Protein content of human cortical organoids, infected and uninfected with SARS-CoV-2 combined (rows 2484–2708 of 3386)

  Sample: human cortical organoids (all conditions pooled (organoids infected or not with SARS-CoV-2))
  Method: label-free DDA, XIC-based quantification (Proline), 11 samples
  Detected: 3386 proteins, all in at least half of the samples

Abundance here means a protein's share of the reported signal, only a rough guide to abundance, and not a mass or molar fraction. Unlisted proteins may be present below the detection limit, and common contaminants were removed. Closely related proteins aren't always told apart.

Rank	Symbol	Name	Abundance (ppm)	Found in
2484	FBLN1	Fibulin-1	21	10/11
2485	TMEM87A	Transmembrane protein 87A	21	11/11
2486	IQSEC1	IQ motif and SEC7 domain-containing protein 1	21	11/11
2487	ARMC9	LisH domain-containing protein ARMC9	21	11/11
2488	SYN2	Synapsin-2	21	11/11
2489	VAMP2	Vesicle-associated membrane protein 2	20	11/11
2490	STK26	Serine/threonine-protein kinase 26	20	11/11
2491	MYH2	Myosin-2	20	11/11
2492	ACY1	Aminoacylase-1	20	10/11
2493	MRPS2	Small ribosomal subunit protein uS2m	20	11/11
2494	CYTH3	Cytohesin-3	20	11/11
2495	PNPLA8	Calcium-independent phospholipase A2-gamma	20	11/11
2496	NOP9	Nucleolar protein 9	20	11/11
2497	ACTBL2	Beta-actin-like protein 2	20	11/11
2498	OSBPL1A	Oxysterol-binding protein-related protein 1	20	11/11
2499	ODR4	Protein odr-4 homolog	20	11/11
2500	FLAD1	FAD synthase	20	11/11
2501	CHMP2A	Charged multivesicular body protein 2a	20	10/11
2502	PITPNC1	Cytoplasmic phosphatidylinositol transfer protein 1	20	10/11
2503	GNG2	Guanine nucleotide-binding protein G(I)/G(S)/G(O) subunit gamma-2	20	9/11
2504	MEX3A	RNA-binding protein MEX3A	20	11/11
2505	PIP4P1	Type 1 phosphatidylinositol 4,5-bisphosphate 4-phosphatase	20	11/11
2506	ELP1	Elongator complex protein 1	20	11/11
2507	FAHD2A	Oxaloacetate tautomerase FAHD2A, mitochondrial	20	11/11
2508	MRPS30	Large ribosomal subunit protein mL65	20	11/11
2509	SLC35F1	Solute carrier family 35 member F1	20	11/11
2510	OPCML	Opioid-binding protein/cell adhesion molecule	20	9/11
2511	RAD50	DNA repair protein RAD50	20	11/11
2512	PALLD	Palladin	20	11/11
2513	IREB2	Iron-responsive element-binding protein 2	20	11/11
2514	PTDSS1	Phosphatidylserine synthase 1	20	11/11
2515	RAB4A	Ras-related protein Rab-4A	20	11/11
2516	BBS1	BBSome complex member BBS1	20	11/11
2517	LRWD1	Leucine-rich repeat and WD repeat-containing protein 1	20	11/11
2518	RNF2	E3 ubiquitin-protein ligase RING2	20	11/11
2519	PBRM1	Protein polybromo-1	20	11/11
2520	TAB1	TGF-beta-activated kinase 1 and MAP3K7-binding protein 1	20	11/11
2521	MEN1	Menin	20	11/11
2522	SKIC2	Superkiller complex protein 2	20	11/11
2523	HOOK3	Protein Hook homolog 3	20	10/11
2524	NUDT1	Oxidized purine nucleoside triphosphate hydrolase	20	11/11
2525	TARS3	Threonine--tRNA ligase 2, cytoplasmic	20	11/11
2526	THUMPD3	tRNA (guanine(6)-N(2))-methyltransferase THUMP3	20	11/11
2527	IMPACT	Protein IMPACT	20	11/11
2528	SUPT5H	Transcription elongation factor SPT5	20	11/11
2529	IKBIP	Inhibitor of nuclear factor kappa-B kinase-interacting protein	20	11/11
2530	RDH14	Retinol dehydrogenase 14	20	11/11
2531	MRPS35	Small ribosomal subunit protein mS35	20	11/11
2532	COG4	Conserved oligomeric Golgi complex subunit 4	20	11/11
2533	RANBP6	Ran-binding protein 6	20	11/11
2534	HMGN5	High mobility group nucleosome-binding domain-containing protein 5	20	11/11
2535	RIOX1	Ribosomal oxygenase 1	20	10/11
2536	RDH13	Retinol dehydrogenase 13	20	11/11
2537	CRNKL1	Crooked neck-like protein 1	20	11/11
2538	C17orf75	Protein Njmu-R1	20	11/11
2539	RAD21	Double-strand-break repair protein rad21 homolog	19	11/11
2540	ATPAF2	ATP synthase mitochondrial F1 complex assembly factor 2	19	11/11
2541	RAB12	Ras-related protein Rab-12	19	11/11
2542	NPC2	NPC intracellular cholesterol transporter 2	19	11/11
2543	TMED4	Transmembrane emp24 domain-containing protein 4	19	11/11
2544	AP3S1	AP-3 complex subunit sigma-1	19	11/11
2545	POFUT2	GDP-fucose protein O-fucosyltransferase 2	19	9/11
2546	CMIP	C-Maf-inducing protein	19	10/11
2547	SLC9A6	Sodium/hydrogen exchanger 6	19	11/11
2548	DMXL2	DmX-like protein 2	19	11/11
2549	NOLC1	Nucleolar and coiled-body phosphoprotein 1	19	11/11
2550	CERS2	Ceramide synthase 2	19	11/11
2551	MTMR1	Phosphatidylinositol-3-phosphate phosphatase MTMR1	19	11/11
2552	RHOT2	Mitochondrial Rho GTPase 2	19	11/11
2553	SORCS2	VPS10 domain-containing receptor SorCS2	19	11/11
2554	ERAP1	Endoplasmic reticulum aminopeptidase 1	19	11/11
2555	KIF3B	Kinesin-like protein KIF3B	19	11/11
2556	SAAL1	Protein SAAL1	19	11/11
2557	PLOD3	Multifunctional procollagen lysine hydroxylase and glycosyltransferase LH3	19	11/11
2558	ACTC1	Actin, alpha cardiac muscle 1	19	11/11
2559	EXOSC7	Exosome complex component RRP42	19	11/11
2560	SLC5A6	Sodium-dependent multivitamin transporter	19	11/11
2561	LGALSL	Galectin-related protein	19	10/11
2562	MCU	Calcium uniporter protein, mitochondrial	19	11/11
2563	NDUFB4	NADH dehydrogenase [ubiquinone] 1 beta subcomplex subunit 4	19	11/11
2564	EFL1	Elongation factor-like GTPase 1	19	11/11
2565	LEMD2	LEM domain-containing protein 2	19	11/11
2566	DPY19L3	Protein C-mannosyl-transferase DPY19L3	19	11/11
2567	RHBDD2	Rhomboid domain-containing protein 2	19	10/11
2568	VIRMA	Protein virilizer homolog	19	10/11
2569	NPTN	Neuroplastin	19	11/11
2570	SEC62	Translocation protein SEC62	19	11/11
2571	NRF1	Nuclear respiratory factor 1	19	11/11
2572	TRIP12	E3 ubiquitin-protein ligase TRIP12	18	11/11
2573	RAB2B	Ras-related protein Rab-2B	18	10/11
2574	SHOC2	Leucine-rich repeat protein SHOC-2	18	11/11
2575	SIGMAR1	Sigma non-opioid intracellular receptor 1	18	8/11
2576	RIMOC1	RAB7A-interacting MON1-CCZ1 complex subunit 1	18	11/11
2577	HSD17B2	17-beta-hydroxysteroid dehydrogenase type 2	18	8/11
2578	SREK1	Splicing regulatory glutamine/lysine-rich protein 1	18	11/11
2579	GRK2	Beta-adrenergic receptor kinase 1	18	11/11
2580	C2CD5	C2 domain-containing protein 5	18	11/11
2581	COX5B	Cytochrome c oxidase subunit 5B, mitochondrial	18	11/11
2582	CLSTN1	Calsyntenin-1	18	11/11
2583	ARHGAP18	Rho GTPase-activating protein 18	18	10/11
2584	ZSCAN18	Zinc finger and SCAN domain-containing protein 18	18	11/11
2585	MRPL44	Large ribosomal subunit protein mL44	18	11/11
2586	PBX1	Pre-B-cell leukemia transcription factor 1	18	10/11
2587	TLN2	Talin-2	18	11/11
2588	BOLA2	BolA-like protein 2	18	11/11
2589	RAB13	Ras-related protein Rab-13	18	11/11
2590	APBB1	Amyloid beta precursor protein binding family B member 1	18	11/11
2591	CNBP	CCHC-type zinc finger nucleic acid binding protein	18	11/11
2592	B4GAT1	Beta-1,4-glucuronyltransferase 1	18	11/11
2593	QTRT2	Queuine tRNA-ribosyltransferase accessory subunit 2	18	11/11
2594	DUSP3	Dual specificity protein phosphatase 3	18	11/11
2595	GLS	Glutaminase kidney isoform, mitochondrial	18	11/11
2596	EPB41L5	Band 4.1-like protein 5	18	11/11
2597	STAMBP	STAM-binding protein	18	11/11
2598	ARL8B	ADP-ribosylation factor-like protein 8B	18	11/11
2599	SWAP70	Switch-associated protein 70	18	11/11
2600	LDB1	LIM domain-binding protein 1	18	11/11
2601	PLIN2	Perilipin-2	18	10/11
2602	MRPL38	Large ribosomal subunit protein mL38	18	11/11
2603	PDCL3	Phosducin-like protein 3	18	11/11
2604	RAP1A	Ras-related protein Rap-1A	18	10/11
2605	AS3MT	Arsenite methyltransferase	18	11/11
2606	SCD5	Stearoyl-CoA desaturase 5	18	11/11
2607	NEO1	Neogenin	18	10/11
2608	DYNC2LI1	Cytoplasmic dynein 2 light intermediate chain 1	18	10/11
2609	PDCL	Phosducin-like protein	18	11/11
2610	MRI1	Methylthioribose-1-phosphate isomerase	18	11/11
2611	BUD31	Protein BUD31 homolog	18	11/11
2612	KAT7	Histone acetyltransferase KAT7	18	11/11
2613	HID1	Protein HID1	18	11/11
2614	WDR12	Ribosome biogenesis protein WDR12	18	11/11
2615	INTS14	Integrator complex subunit 14	18	11/11
2616	ELMO2	Engulfment and cell motility protein 2	18	11/11
2617	NRM	Nurim	18	11/11
2618	ATP2C1	Calcium-transporting ATPase type 2C member 1	18	11/11
2619	TST	Thiosulfate sulfurtransferase	18	10/11
2620	MYL4	Myosin light chain 4	18	7/11
2621	AARS2	Alanine--tRNA ligase, mitochondrial	18	11/11
2622	EPDR1	Mammalian ependymin-related protein 1	17	11/11
2623	ACYP1	Acylphosphatase-1	17	10/11
2624	TRIM33	E3 ubiquitin-protein ligase TRIM33	17	11/11
2625	THOC6	THO complex subunit 6	17	10/11
2626	TNIK	TRAF2 and NCK-interacting protein kinase	17	10/11
2627	CHMP3	Charged multivesicular body protein 3	17	11/11
2628	SMARCC1	SWI/SNF complex subunit SMARCC1	17	11/11
2629	SNAP25	Synaptosomal-associated protein 25	17	11/11
2630	BAIAP2	BAR/IMD domain-containing adapter protein 2	17	11/11
2631	DVL2	Segment polarity protein dishevelled homolog DVL-2	17	11/11
2632	TRIM24	Transcription intermediary factor 1-alpha	17	10/11
2633	TELO2	Telomere length regulation protein TEL2 homolog	17	11/11
2634	ARPC1B	Actin-related protein 2/3 complex subunit 1B	17	11/11
2635	AGPAT4	1-acyl-sn-glycerol-3-phosphate acyltransferase delta	17	11/11
2636	SON	Protein SON	17	9/11
2637	RABGEF1	Rab5 GDP/GTP exchange factor	17	11/11
2638	SPARC	SPARC	17	11/11
2639	MAP7D1	MAP7 domain-containing protein 1	17	11/11
2640	RBM22	Pre-mRNA-splicing factor RBM22	17	11/11
2641	PTPRS	Receptor-type tyrosine-protein phosphatase S	17	11/11
2642	QNG1	Queuosine 5'-phosphate N-glycosylase/hydrolase	17	10/11
2643	PPM1F	Protein phosphatase 1F	17	11/11
2644	COG6	Conserved oligomeric Golgi complex subunit 6	17	11/11
2645	XAB2	Pre-mRNA-splicing factor SYF1	17	11/11
2646	FBLL1	RNA 2'-O-methyltransferase FBLL1	17	7/11
2647	STAG2	Cohesin subunit SA-2	17	11/11
2648	QTRT1	Queuine tRNA-ribosyltransferase catalytic subunit 1	17	11/11
2649	GOLGA2	Golgin subfamily A member 2	17	11/11
2650	DNAJB6	DnaJ homolog subfamily B member 6	17	11/11
2651	HSD17B8	(3R)-3-hydroxyacyl-CoA dehydrogenase	17	11/11
2652	MYO1D	Unconventional myosin-Id	17	11/11
2653	SNX3	Sorting nexin-3	17	11/11
2654	FNTB	Protein farnesyltransferase subunit beta	17	11/11
2655	NLRX1	NLR family member X1	17	11/11
2656	PTDSS2	Phosphatidylserine synthase 2	17	11/11
2657	RPS21	Small ribosomal subunit protein eS21	17	10/11
2658	LIPA	Lysosomal acid lipase/cholesteryl ester hydrolase	17	10/11
2659	BYSL	Bystin	17	11/11
2660	DNMT1	DNA (cytosine-5)-methyltransferase 1	17	11/11
2661	NDC1	Nucleoporin NDC1	17	11/11
2662	ELAC2	Zinc phosphodiesterase ELAC protein 2	17	11/11
2663	SLC25A10	Mitochondrial dicarboxylate carrier	17	11/11
2664	HECTD3	E3 ubiquitin-protein ligase HECTD3	17	11/11
2665	CAB39L	Calcium-binding protein 39-like	17	11/11
2666	ATL2	Atlastin-2	17	11/11
2667	PARVA	Alpha-parvin	17	11/11
2668	SCFD2	Sec1 family domain-containing protein 2	17	11/11
2669	NR2F1	COUP transcription factor 1	17	11/11
2670	DDX27	Probable ATP-dependent RNA helicase DDX27	17	11/11
2671	XPR1	Solute carrier family 53 member 1	17	11/11
2672	ITSN1	Intersectin-1	17	11/11
2673	USP15	Ubiquitin carboxyl-terminal hydrolase 15	17	11/11
2674	PIP4K2A	Phosphatidylinositol 5-phosphate 4-kinase type-2 alpha	16	11/11
2675	HIGD1A	HIG1 domain family member 1A, mitochondrial	16	11/11
2676	PTPN12	Tyrosine-protein phosphatase non-receptor type 12	16	11/11
2677	AQP1	Aquaporin-1	16	8/11
2678	MRPS9	Small ribosomal subunit protein uS9m	16	11/11
2679	C11orf68	UPF0696 protein C11orf68	16	11/11
2680	TMED1	Transmembrane emp24 domain-containing protein 1	16	11/11
2681	KIFBP	KIF-binding protein	16	10/11
2682	CSTF2T	Cleavage stimulation factor subunit 2 tau variant	16	11/11
2683	PLPP3	Phospholipid phosphatase 3	16	10/11
2684	AP1S1	AP-1 complex subunit sigma-1A	16	11/11
2685	CHD1	Chromodomain-helicase-DNA-binding protein 1	16	10/11
2686	PLXNA1	Plexin-A1	16	11/11
2687	DIAPH1	Protein diaphanous homolog 1	16	11/11
2688	MYL2	Myosin regulatory light chain 2, ventricular/cardiac muscle isoform	16	10/11
2689	IVNS1ABP	Influenza virus NS1A-binding protein	16	10/11
2690	ERGIC2	Endoplasmic reticulum-Golgi intermediate compartment protein 2	16	11/11
2691	MTTP	Microsomal triglyceride transfer protein large subunit	16	7/11
2692	ZNF185	Zinc finger protein 185	16	9/11
2693	CDK9	Cyclin-dependent kinase 9	16	11/11
2694	ANAPC7	Anaphase-promoting complex subunit 7	16	11/11
2695	ARMC6	Armadillo repeat-containing protein 6	16	11/11
2696	ARFGAP3	ADP-ribosylation factor GTPase-activating protein 3	16	11/11
2697	RPTOR	Regulatory-associated protein of mTOR	16	11/11
2698	DENND10P1	Putative DENN domain-containing protein 10 B	16	11/11
2699	DDX24	ATP-dependent RNA helicase DDX24	16	11/11
2700	PAXX	Protein PAXX	16	11/11
2701	REEP1	Receptor expression-enhancing protein 1	16	10/11
2702	STARD3NL	STARD3 N-terminal-like protein	16	10/11
2703	PAAF1	Proteasomal ATPase-associated factor 1	16	11/11
2704	GMDS	GDP-mannose 4,6 dehydratase	16	11/11
2705	UAP1	UDP-N-acetylhexosamine pyrophosphorylase	16	11/11
2706	VPS26C	Vacuolar protein sorting-associated protein 26C	16	11/11
2707	PTGFRN	Prostaglandin F2 receptor negative regulator	16	11/11
2708	ELAVL4	ELAV-like protein 4	16	10/11